Gallus gallus ABHD11 – AB hydrolase-1 domain-containing protein [F1NXU6]

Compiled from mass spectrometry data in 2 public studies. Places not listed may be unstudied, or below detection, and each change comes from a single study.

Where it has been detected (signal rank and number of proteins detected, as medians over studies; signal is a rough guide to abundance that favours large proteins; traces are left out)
- liver — #2900 of 5300 (1 study)

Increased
- day 15 vs day 1 of chondrogenic culture — chondrogenic micromass cultures from chicken embryonic limb bud chondroprogenitor cells — 1.8x (n=3)
- day 6 vs day 1 of chondrogenic culture — chondrogenic micromass cultures from chicken embryonic limb bud chondroprogenitor cells — 1.7x (n=3)